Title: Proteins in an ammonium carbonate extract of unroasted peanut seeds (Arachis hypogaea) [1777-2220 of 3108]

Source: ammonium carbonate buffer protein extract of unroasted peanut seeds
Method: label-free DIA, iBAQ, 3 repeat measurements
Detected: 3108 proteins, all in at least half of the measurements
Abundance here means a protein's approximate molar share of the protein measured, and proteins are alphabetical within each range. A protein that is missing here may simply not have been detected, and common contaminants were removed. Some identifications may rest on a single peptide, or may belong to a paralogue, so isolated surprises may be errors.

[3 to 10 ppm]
A0A444WQH7 – Protein decapping
A0A444WR57 – GDP-mannose 4,6-dehydratase
A0A444WWP2 – Glycosyl transferase family 3 domain-containing protein
A0A444WWR4 – Cullin family profile domain-containing protein
A0A444WX87 – Secreted protein
A0A444WYJ9 – DNA repair RAD52-like protein
A0A444WZQ5 – UDP-glucose:glycoprotein glucosyltransferase
A0A444X5V2 – Clp R domain-containing protein
A0A444X790 – Peptidase A1 domain-containing protein
A0A444X852 – Multiple inositol polyphosphate phosphatase
A0A444XAI5 – nicotinate-nucleotide diphosphorylase (carboxylating)
A0A444XAS7 – Splicing factor U2af small subunit B
A0A444XBQ4 – Mitochondrial dicarboxylate/tricarboxylate transporter DTC
A0A444XGA8 – OBG-type G domain-containing protein
A0A444XQ41 – Multiple organellar RNA editing factor 2
A0A444XQ95 – ADF-H domain-containing protein
A0A444XS82 – phosphoenolpyruvate carboxylase
A0A444XSX9 – Golgi to ER traffic protein
A0A444XTG5 – RRM domain-containing protein
A0A444XW67 – ADF-H domain-containing protein
A0A444XWD3 – Kynurenine formamidase
A0A444XWM7 – E2 ubiquitin-conjugating enzyme
A0A444Y484 – dTMP kinase
A0A444Y5S6 – Exocyst complex component Sec10
A0A444YAY2 – Uncharacterized protein
A0A444YCZ8 – Mitochondrial glycoprotein
A0A444YEP4 – Fiber protein Fb15
A0A444YFM1 – RuvB-like helicase
A0A444YFN8 – phosphopyruvate hydratase
A0A444YGS8 – tRNA (guanine-N(7)-)-methyltransferase non-catalytic subunit
A0A444YIG7 – AB hydrolase-1 domain-containing protein
A0A444YIQ8 – Galactinol--sucrose galactosyltransferase
A0A444YK27 – Glutathione synthetase
A0A444YKH6 – K Homology domain-containing protein
A0A444YMD1 – Carbohydrate kinase PfkB domain-containing protein
A0A444YPC6 – C2H2-type domain-containing protein
A0A444YPW6 – pyridoxal kinase
A0A444YRE2 – TOG domain-containing protein
A0A444YVZ3 – ENTH domain-containing protein
A0A444Z1I5 – 3,4-dihydroxy-2-butanone kinase
A0A444Z552 – X8 domain-containing protein
A0A444Z6X0 – DNA-directed RNA polymerase subunit 10-like protein
A0A444Z7S6 – NADH:flavin oxidoreductase/NADH oxidase N-terminal domain-containing protein
A0A444Z949 – Peptidyl-prolyl cis-trans isomerase
A0A444ZB98 – Protein argonaute
A0A444ZBY6 – RNA helicase
A0A444ZHJ3 – Glucosidase 2 subunit beta
A0A444ZQD8 – Leucine carboxyl methyltransferase 1 homolog
A0A444ZR10 – W2 domain-containing protein
A0A444ZSM7 – Uncharacterized protein
A0A444ZV93 – Signal recognition particle receptor subunit beta
A0A444ZWE8 – GB1/RHD3-type G domain-containing protein
A0A444ZXQ0 – RRM domain-containing protein
A0A444ZYV1 – Puromycin-sensitive aminopeptidase
A0A444ZZD3 – V-type proton ATPase subunit E
A0A444ZZL3 – Sm domain-containing protein
A0A445AK98 – Envelope ADP,ATP carrier protein
A0A445ALI1 – UspA domain-containing protein
A0A445AMW0 – PH domain-containing protein
A0A445AN41 – Uncharacterized protein
A0A445ATT0 – Elongation factor Tu
A0A445AVQ6 – Tr-type G domain-containing protein
A0A445AW12 – Phytocyanin domain-containing protein
A0A445AWN3 – Bet v I/Major latex protein domain-containing protein
A0A445AXB2 – Dienelactone hydrolase domain-containing protein
A0A445AYY7 – Signal recognition particle 19 kDa protein
A0A445BH24 – glutathione transferase
A0A445BML2 – AMP-dependent synthetase/ligase domain-containing protein
A0A445BP50 – Transmembrane 9 superfamily member
A0A445BQV9 – Glycoside hydrolase 123 catalytic domain-containing protein
A0A445BR52 – Abscisic acid 8'-hydroxylase
A0A445BSS3 – Thioredoxin domain-containing protein
A0A445C3A3 – Phosphatidate cytidylyltransferase
A0A445CEP4 – W2 domain-containing protein
A0A445CG54 – Cytochrome c oxidase subunit 6b-1
A0A445CTD6 – Alpha-mannosidase
A0A445CY69 – Uncharacterized protein
A0A445CYI9 – RRM domain-containing protein
A0A445D0I8 – Cytochrome P450
A0A445DHR0 – HP domain-containing protein
A0A445DQP0 – Mitogen-activated protein kinase
A0A445E5B9 – Serine/threonine-protein phosphatase 2A activator
A0A445E755 – Methionine aminopeptidase
A0A445E787 – tyrosine--tRNA ligase
A0A445EDT6 – GST N-terminal domain-containing protein
A0A445EL60 – RRM domain-containing protein
Ahy_A01g000068 – HVA22-like protein
Ahy_A01g000191 – Clp R domain-containing protein
Ahy_A01g000554 – 5'-nucleotidase domain-containing protein
Ahy_A01g000922 – Adenylyl cyclase
Ahy_A01g001134 – Bet v I/Major latex protein domain-containing protein
Ahy_A01g001368 – Cytosol aminopeptidase domain-containing protein
Ahy_A01g001790 – aminobutyraldehyde dehydrogenase
Ahy_A01g003605 – Fe2OG dioxygenase domain-containing protein
Ahy_A01g004462 – Serpin domain-containing protein
Ahy_A02g005845 – UspA domain-containing protein
Ahy_A02g006731 – J domain-containing protein
Ahy_A03g010502 – 60S ribosomal protein L3
Ahy_A03g010801 – Ubiquitin fusion degradation protein
Ahy_A03g017009 – 11-oxo-beta-amyrin 30-oxidase
Ahy_A04g017234 – Amidohydrolase-related domain-containing protein
Ahy_A04g017898 – Uncharacterized protein
Ahy_A04g018520 – Heat shock cognate 70 kDa protein
Ahy_A04g019770 – NAD(P)-binding domain-containing protein
Ahy_A05g022374 – Nucleotidyl transferase domain-containing protein
Ahy_A05g022469 – Uncharacterized protein
Ahy_A05g022516 – Aldehyde dehydrogenase domain-containing protein
Ahy_A05g023014 – 40S ribosomal protein S7
Ahy_A05g025145 – Kynurenine formamidase
Ahy_A06g027015 – DUF255 domain-containing protein
Ahy_A06g027291 – Glucose-6-phosphate 1-dehydrogenase
Ahy_A06g028282 – Peptidyl-prolyl cis-trans isomerase
Ahy_A06g028577 – Cell division cycle protein 48
Ahy_A06g028819 – COP9 signalosome complex subunit 2
Ahy_A07g031388 – Peroxisomal and mitochondrial division factor
Ahy_A07g032417 – Uncharacterized protein
Ahy_A07g033272 – EF-hand domain-containing protein
Ahy_A07g036108 – Uncharacterized protein
Ahy_A07g036886 – Pantoate--beta-alanine ligase
Ahy_A08g038486 – NAD(P)H-hydrate epimerase
Ahy_A08g039246 – Enoyl-[acyl-carrier-protein] reductase, mitochondrial
Ahy_A09g043915 – W2 domain-containing protein
Ahy_A09g045063 – glutamate--tRNA ligase
Ahy_A09g046200 – tryptophan--tRNA ligase
Ahy_A09g046633 – Aconitase A/isopropylmalate dehydratase small subunit swivel domain-containing protein
Ahy_A10g047211 – Glucose-6-phosphate 1-dehydrogenase
Ahy_A10g047332 – 6-phosphogluconate dehydrogenase, decarboxylating
Ahy_A10g048788 – tRNA-binding domain-containing protein
Ahy_A10g050534 – Uncharacterized protein
Ahy_B01g051953 – Translocation protein SEC62
Ahy_B01g055541 – Uncharacterized protein
Ahy_B01g055626 – Fumarylacetoacetase-like C-terminal domain-containing protein
Ahy_B02g060597 – acylaminoacyl-peptidase
Ahy_B02g060908 – SHSP domain-containing protein
Ahy_B03g062908 – Ras-related protein RHN1
Ahy_B03g063411 – PLAT domain-containing protein
Ahy_B03g066122 – Mitochondrial-processing peptidase subunit alpha
Ahy_B03g066681 – Seed biotin-containing protein SBP65
Ahy_B03g068694 – Protein-L-isoaspartate O-methyltransferase
Ahy_B03g068746 – Protein TIC 22-like, chloroplastic
Ahy_B04g073353 – Thioredoxin domain-containing protein
Ahy_B05g074162 – phosphopyruvate hydratase
Ahy_B05g074560 – Signal recognition particle 54 kDa protein
Ahy_B05g079749 – Branched-chain-amino-acid aminotransferase
Ahy_B06g079951 – Hcy-binding domain-containing protein
Ahy_B06g080948 – protein disulfide-isomerase
Ahy_B06g085364 – Lachrymatory-factor synthase
Ahy_B07g088907 – NADP-dependent oxidoreductase domain-containing protein
Ahy_B08g089678 – sarcosine oxidasee (formaldehyde-forming)
Ahy_B08g089929 – Dirigent protein
Ahy_B08g090244 – Bet v I/Major latex protein domain-containing protein
Ahy_B08g092495 – Enoyl reductase (ER) domain-containing protein
Ahy_B08g092824 – Uncharacterized protein
Ahy_B08g092859 – Ubiquitin carboxyl-terminal hydrolase
Ahy_B08g094345 – threonine synthase
Ahy_B09g096421 – Large ribosomal subunit protein uL15/eL18 domain-containing protein
Ahy_B09g097191 – Transmembrane protein, putative
Ahy_B09g099264 – Co-chaperone protein p23
Ahy_B10g100794 – Heat shock 70 kDa protein
Ahy_B10g100822 – Pectin methylesterase
Ahy_B10g104983 – La protein
Ahy_B10g105149 – AMP-dependent synthetase/ligase domain-containing protein
Ahy_B10g106352 – Glycine-rich protein
Ahy_Scaffold1g107279 – ABC transporter E family member
Ahy_Scaffold1g107315 – DUF5110 domain-containing protein
Ahy_Scaffold1g107334 – ATP-dependent Clp protease proteolytic subunit
DS421_19g640860 – RWD domain-containing protein
ITPK1 – Inositol-tetrakisphosphate 1-kinase

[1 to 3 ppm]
A0A217FAR5 – Prephenate dehydrogenase
A0A444WPH1 – 30S ribosomal protein
A0A444WTF7 – CBS domain-containing protein
A0A444WTG6 – Cytochrome P450
A0A444WUF9 – AP2/ERF domain-containing protein
A0A444WWE1 – Exosome complex exonuclease RRP44 homolog A
A0A444WY79 – Delta(3)-Delta(2)-enoyl-CoA isomerase
A0A444WYC2 – Glycine-rich protein
A0A444WZ03 – CD2 antigen cytoplasmic tail-binding protein
A0A444WZR3 – hydroxyethylthiazole kinase
A0A444WZR8 – REF/SRPP-like protein
A0A444WZT1 – EngC GTPase domain-containing protein
A0A444X0T2 – Ras-related protein
A0A444X460 – DEK-C domain-containing protein
A0A444X4F5 – NAC-A/B domain-containing protein
A0A444X4K3 – Uncharacterized protein
A0A444X4V4 – 40S ribosomal protein S26
A0A444X5B2 – TLDc domain-containing protein
A0A444X7N2 – UDP-arabinopyranose mutase
A0A444X7Z1 – Band 7 domain-containing protein
A0A444X956 – Major facilitator superfamily (MFS) profile domain-containing protein
A0A444XCA8 – Putative RNA-binding protein.04c
A0A444XCD3 – RuvB-like helicase
A0A444XGN9 – Lipoxygenase
A0A444XKD2 – Peptidase M16C associated domain-containing protein
A0A444XM36 – EF-hand domain-containing protein
A0A444XN12 – Thioredoxin-like protein
A0A444XPC5 – (S)-ureidoglycine aminohydrolase cupin domain-containing protein
A0A444XQE8 – Actin-depolymerizing factor
A0A444XQJ0 – EF-hand domain-containing protein
A0A444XR06 – Nuclear transcription factor Y subunit
A0A444XRA1 – 3-oxo-5-alpha-steroid 4-dehydrogenase C-terminal domain-containing protein
A0A444XRK5 – Haloacid dehalogenase-like hydrolase domain-containing protein
A0A444XRL1 – Malate dehydrogenase
A0A444XSM2 – Uncharacterized protein
A0A444XTU0 – Transmembrane protein
A0A444XUP4 – ATPase inhibitor
A0A444XV12 – Uncharacterized protein
A0A444XV72 – Putative splicing factor 3A subunit
A0A444XW18 – Protein argonaute
A0A444XXC6 – Short-chain dehydrogenase TIC 32
A0A444XZG5 – Uncharacterized protein
A0A444XZR6 – C2H2-type domain-containing protein
A0A444Y1R1 – ADP/ATP translocase
A0A444Y246 – RRM domain-containing protein
A0A444Y2G1 – cAMP-regulated phosphoprotein 19-related protein
A0A444Y659 – Heat shock cognate 70 kDa protein
A0A444Y6Z7 – Endoplasmic reticulum transmembrane protein
A0A444Y784 – L-ascorbate oxidase
A0A444Y7E2 – GOLD domain-containing protein
A0A444Y7M1 – 4-coumarate--CoA ligase
A0A444Y7M6 – alpha-L-fucosidase
A0A444Y7V9 – 4-hydroxy-3-methylbut-2-en-1-yl diphosphate synthase
A0A444Y993 – 14-3-3 domain-containing protein
A0A444YA51 – RNA helicase
A0A444YDX5 – Protein-tyrosine-phosphatase IBR5
A0A444YEP7 – Reticulon-like protein
A0A444YF11 – Sugar phosphate transporter domain-containing protein
A0A444YF65 – Mitochondrial glycoprotein
A0A444YFJ2 – BRO1 domain-containing protein
A0A444YFK3 – Uridine kinase
A0A444YFU6 – Cytochrome b561 and DOMON domain-containing protein
A0A444YFU8 – GOLD domain-containing protein
A0A444YGG0 – BZIP domain-containing protein
A0A444YH54 – Activator of Hsp90 ATPase AHSA1-like N-terminal domain-containing protein
A0A444YH59 – Large ribosomal subunit protein uL22c
A0A444YI32 – OTU domain-containing protein
A0A444YIC1 – RRM domain-containing protein
A0A444YL50 – Peptidase A1 domain-containing protein
A0A444YL51 – F-box domain-containing protein
A0A444YPI8 – Uncharacterized protein
A0A444YQ95 – 4-alpha-glucanotransferase
A0A444YS88 – MIF4G domain-containing protein
A0A444YSF8 – Glabrous enhancer-binding protein-like DBD domain-containing protein
A0A444YTL4 – Uncharacterized protein
A0A444YTM1 – Alpha/beta hydrolase fold-3 domain-containing protein
A0A444YUL2 – C2H2-type domain-containing protein
A0A444YVE7 – Glutathione peroxidase
A0A444YYA7 – Eukaryotic translation initiation factor 6
A0A444YZD2 – Methyltransferase domain-containing protein
A0A444Z0T7 – Eukaryotic peptide chain release factor GTP-binding subunit
A0A444Z2D9 – Plectin/eS10 N-terminal domain-containing protein
A0A444Z3T1 – RuBisCO large subunit-binding protein subunit beta
A0A444Z417 – BSD domain-containing protein
A0A444Z6Q3 – AP-1 complex subunit gamma
A0A444Z7S0 – Protein CDI
A0A444ZAH0 – Casein kinase II subunit alpha
A0A444ZAY3 – beta-ketoacyl-[acyl-carrier-protein] synthase I
A0A444ZC36 – NAD-dependent epimerase/dehydratase domain-containing protein
A0A444ZIX0 – DNA-directed RNA polymerase RpoA/D/Rpb3-type domain-containing protein
A0A444ZLT5 – Mesoderm development candidate 2
A0A444ZLX0 – ATP-dependent Clp protease proteolytic subunit
A0A444ZM60 – DEAD-box ATP-dependent RNA helicase
A0A444ZQZ6 – Calreticulin
A0A444ZRP3 – Mitogen-activated protein kinase
A0A444ZRR2 – glucan endo-1,3-beta-D-glucosidase
A0A444ZRR4 – Geranylgeranyl transferase type-2 subunit beta
A0A444ZT34 – Leucine-rich repeat-containing N-terminal plant-type domain-containing protein
A0A444ZU07 – ACT domain-containing protein
A0A444ZUD1 – G3BP-like protein
A0A444ZVB8 – Serine/arginine-rich splicing factor
A0A444ZVD6 – Anthranilate phosphoribosyltransferase
A0A444ZYH1 – UDP-glucose 4-epimerase
A0A444ZYN0 – Glutathione S-transferase
A0A445A1E3 – Strictosidine synthase conserved region domain-containing protein
A0A445A212 – BSD2 cysteine rich domain-containing protein
A0A445A6F7 – adenylate kinase
A0A445A6V9 – Nucleoplasmin-like domain-containing protein
A0A445A7D3 – V-type proton ATPase subunit S1/VOA1 transmembrane domain-containing protein
A0A445A7F1 – Saccharopine dehydrogenase NADP binding domain-containing protein
A0A445A7Q9 – glucan endo-1,3-beta-D-glucosidase
A0A445A8H9 – Squalene synthase
A0A445A8N0 – amidophosphoribosyltransferase
A0A445ABL5 – Cysteine synthase
A0A445AC58 – Uncharacterized protein
A0A445AC92 – RRM domain-containing protein
A0A445AEI9 – K Homology domain-containing protein
A0A445AF94 – BolA-like protein
A0A445AGQ0 – Zinc finger CCCH domain-containing protein
A0A445AGV9 – Pre-mRNA-processing factor 19
A0A445AI36 – Carboxypeptidase
A0A445AIA4 – homoserine kinase
A0A445AKU6 – BAG family molecular chaperone regulator 4
A0A445AMM7 – E1 ubiquitin-activating enzyme
A0A445ANQ2 – RRM domain-containing protein
A0A445ARC0 – Lysosomal Pro-X carboxypeptidase
A0A445ARI2 – Dentin sialophosphoprotein-like
A0A445ASU9 – Nudix hydrolase domain-containing protein
A0A445AV97 – 5'-deoxynucleotidase
A0A445AY28 – Uncharacterized protein
A0A445AZ63 – beta-aspartyl-peptidase
A0A445B2P8 – Isopropylmalate dehydrogenase-like domain-containing protein
A0A445B4R7 – Guanine nucleotide-binding protein alpha subunit
A0A445B869 – Ferritin
A0A445BCR6 – Legume lectin domain-containing protein
A0A445BHP7 – Electron transfer flavoprotein alpha/beta-subunit N-terminal domain-containing protein
A0A445BLM4 – Polygalacturonase
A0A445BRZ0 – GHMP kinase N-terminal domain-containing protein
A0A445BSB1 – Protein TIC 22
A0A445BSF3 – Probable 6-phosphogluconolactonase
A0A445BTQ6 – Multifunctional methyltransferase subunit TRM112-like protein
A0A445C1L3 – Abscisic acid receptor
A0A445C7A0 – Protein TIC110
A0A445CCU6 – 1,4-alpha-glucan branching enzyme
A0A445CGL6 – CoA carboxyltransferase N-terminal domain-containing protein
A0A445CLY8 – Pyrroline-5-carboxylate reductase
A0A445D401 – Eukaryotic translation initiation factor 3 subunit J
A0A445D853 – threonine--tRNA ligase
A0A445DAD0 – 2-oxoglutarate dehydrogenase, mitochondrial
A0A445DRP7 – NADP-dependent oxidoreductase domain-containing protein
A0A445DWA1 – Tubulin--tyrosine ligase-like protein
A0A445DWP9 – C3H1-type domain-containing protein
A0A445E5B8 – FLZ-type domain-containing protein
A0A445E5D9 – Uncharacterized protein
A0A445E5K0 – Beta-glucosidase
A0A445EEL1 – Glutaredoxin domain-containing protein
A0A445ERT9 – Fe2OG dioxygenase domain-containing protein
Ahy_A01g000403 – Serine-threonine kinase receptor-associated protein
Ahy_A01g000870 – Glutamine synthetase
Ahy_A01g001063 – Dihydrolipoyl dehydrogenase
Ahy_A01g001245 – BED-type domain-containing protein
Ahy_A01g002181 – Large ribosomal subunit protein uL15/eL18 domain-containing protein
Ahy_A01g003565 – FAD dependent oxidoreductase domain-containing protein
Ahy_A02g005514 – acylphosphatase
Ahy_A02g005594 – Calcineurin-like phosphoesterase domain-containing protein
Ahy_A02g005739 – dihydroneopterin aldolase
Ahy_A02g008499 – Uricase
Ahy_A02g008663 – Elongation factor 1-gamma
Ahy_A03g010149 – Maf-like protein
Ahy_A03g010562 – Uncharacterized protein
Ahy_A03g010784 – alpha,alpha-trehalose-phosphate synthase (UDP-forming)
Ahy_A03g011744 – Phosphosulfolactate synthase
Ahy_A03g012574 – Glutamate--cysteine ligase, chloroplastic
Ahy_A03g014604 – 26S proteasome non-ATPase regulatory subunit 5
Ahy_A03g014820 – DUF3700 domain-containing protein
Ahy_A03g015574 – Inhibitor I9 domain-containing protein
Ahy_A03g016709 – UspA domain-containing protein
Ahy_A03g016712 – Ras-related protein Rab11C
Ahy_A04g017546 – EF-hand domain-containing protein
Ahy_A04g018609 – phosphoglycerate mutase (2,3-diphosphoglycerate-independent)
Ahy_A04g019399 – Glutamine-dependent NAD(+) synthetase
Ahy_A04g020243 – Zinc finger ZPR1-type domain-containing protein
Ahy_A04g020992 – Heme oxygenase 1
Ahy_A04g021324 – Peptidase A1 domain-containing protein
Ahy_A04g021409 – Multiple organellar RNA editing factor 1, mitochondrial
Ahy_A05g021852 – ubiquitinyl hydrolase 1
Ahy_A05g021967 – Tubulin beta chain
Ahy_A05g023888 – Embryo-specific protein
Ahy_A05g024560 – MSP domain-containing protein
Ahy_A06g026046 – THO1-MOS11 C-terminal domain-containing protein
Ahy_A06g026575 – BRO1 domain-containing protein
Ahy_A06g027687 – Importin N-terminal domain-containing protein
Ahy_A06g028368 – Triosephosphate isomerase
Ahy_A06g030208 – Macro domain-containing protein
Ahy_A07g033648 – Aminotransferase class I/classII domain-containing protein
Ahy_A07g034127 – Importin N-terminal domain-containing protein
Ahy_A07g034901 – Localized to the inner membrane of the chloroplast
Ahy_A07g035965 – beta-galactosidase
Ahy_A07g036898 – Amine oxidase domain-containing protein
Ahy_A08g037564 – Cleavage and polyadenylation specificity factor subunit 3-I
Ahy_A08g038034 – glutamate synthase (NADH)
Ahy_A08g039047 – fructokinase
Ahy_A08g039303 – Protein disulfide-isomerase
Ahy_A08g039717 – Uncharacterized protein
Ahy_A09g044030 – phosphoribosylaminoimidazole carboxylase
Ahy_A09g046027 – Transmembrane protein
Ahy_A09g046137 – Ornithine cyclodeaminase
Ahy_A09g046209 – Succinate dehydrogenase subunit 6, mitochondrial
Ahy_A09g046308 – Ubiquitin carboxyl-terminal hydrolase
Ahy_A09g046387 – Isocitrate dehydrogenase
Ahy_A09g046471 – Isochorismatase-like domain-containing protein
Ahy_A09g046524 – Small ribosomal subunit protein uS3c
Ahy_A10g046823 – Allene oxide synthase
Ahy_A10g047315 – CN hydrolase domain-containing protein
Ahy_A10g047580 – Uncharacterized protein
Ahy_A10g047668 – Diaminopimelate decarboxylase
Ahy_A10g049345 – Vacuolar import/degradation Vid27 C-terminal domain-containing protein
Ahy_A10g049700 – Ribulose bisphosphate carboxylase large chain
Ahy_A10g049707 – Acetyltransferase
Ahy_A10g050001 – Lipoyl-binding domain-containing protein
Ahy_A10g050480 – Very-long-chain 3-oxoacyl-CoA reductase
Ahy_B01g051634 – Nardilysin-like
Ahy_B01g052768 – Nicotinate phosphoribosyltransferase
Ahy_B01g052939 – Cytochrome P450
Ahy_B01g053515 – Glutamate dehydrogenase
Ahy_B01g056446 – Peptidase C14 caspase domain-containing protein
Ahy_B02g057799 – Acetohydroxy-acid reductoisomerase
Ahy_B03g063498 – Large ribosomal subunit protein uL6 N-terminal domain-containing protein
Ahy_B03g066808 – Phosphomannomutase
Ahy_B03g067468 – DYW domain-containing protein
Ahy_B03g067530 – Dirigent protein
Ahy_B03g068743 – peptidylprolyl isomerase
Ahy_B04g069788 – Protein ROOT HAIR DEFECTIVE 3 homolog
Ahy_B04g072682 – MalT-like TPR region domain-containing protein
Ahy_B04g073557 – Glycosyltransferase
Ahy_B05g073762 – Gfo/Idh/MocA-like oxidoreductase N-terminal domain-containing protein
Ahy_B05g073779 – RanBD1 domain-containing protein
Ahy_B05g074386 – dolichyl-diphosphooligosaccharide--protein glycotransferase
Ahy_B05g074493 – RRM domain-containing protein
Ahy_B05g076496 – allene-oxide cyclase
Ahy_B05g077945 – Tetratricopeptide repeat protein 38
Ahy_B05g079613 – Glycosyltransferase
Ahy_B05g079754 – Aminotransferase class V domain-containing protein
Ahy_B06g080562 – Large ribosomal subunit protein uL15/eL18 domain-containing protein
Ahy_B06g080772 – S-adenosylmethionine synthase
Ahy_B06g081061 – serine--tRNA ligase
Ahy_B06g081069 – Beta-mannosidase
Ahy_B06g084194 – Spermidine hydroxycinnamoyl transferase
Ahy_B06g084846 – Protein TPLATE
Ahy_B06g085154 – Glycosyltransferase
Ahy_B06g085559 – Helicase ATP-binding domain-containing protein
Ahy_B06g085827 – Glycine cleavage system P protein
Ahy_B06g086060 – 30S ribosomal protein S9, chloroplastic
Ahy_B07g088843 – MPN domain-containing protein
Ahy_B07g088937 – coproporphyrinogen oxidase
Ahy_B08g092264 – folate gamma-glutamyl hydrolase
Ahy_B08g092461 – Alpha/beta hydrolase fold-3 domain-containing protein
Ahy_B09g095430 – Kunitz-type trypsin inhibitor
Ahy_B09g095669 – glycerol kinase
Ahy_B09g099340 – Thioredoxin Y1
Ahy_B09g099411 – Delta(3,5)-Delta(2,4)-dienoyl-CoA isomerase
Ahy_B10g101024 – Clathrin light chain
Ahy_B10g101217 – 5-oxoprolinase
Ahy_B10g101646 – Glyceraldehyde-3-phosphate dehydrogenase
Ahy_B10g103140 – Clathrin heavy chain
Ahy_B10g105445 – FACT complex subunit SSRP1
Ahy_Scaffold1g107194 – Ubiquitin domain-containing protein
Ahy_Scaffold1g107333 – Uncharacterized protein
DS421_19g635840 – Heat shock 70 kDa protein
DS421_19g645290 – 40S ribosomal protein S8
DS421_19g645800 – L-threonate dehydrogenase
DS421_19g651690 – L-Ala-D/L-amino acid epimerase
eIF(iso)4E – Eukaryotic translation initiation factor isoform 4E
eIF4A – RNA helicase
Gsi-22 – Putative lea 4
LSM5 – U6 snRNA-associated Sm-like protein LSm5